Pseudomonas aeruginosa PA14_26730 (Putative short-chain dehydrogenase)

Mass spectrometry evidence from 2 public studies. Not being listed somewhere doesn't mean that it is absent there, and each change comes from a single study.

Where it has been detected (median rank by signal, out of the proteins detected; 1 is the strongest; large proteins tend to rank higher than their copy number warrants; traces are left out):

* cultured cells | #2400 of 3600 (2 studies, 1800 to 3000)

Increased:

* 24 h carbon starvation (after nitrogen starvation) vs 48 h nitrogen starvation [Pseudomonas aeruginosa UCBPP-PA14 cells in MOPS minimal medium]: 1.6x (n=4)
* nutrient-replete growth vs 48 h nitrogen starvation [Pseudomonas aeruginosa UCBPP-PA14 cells in MOPS minimal medium]: 2.9x (n=4)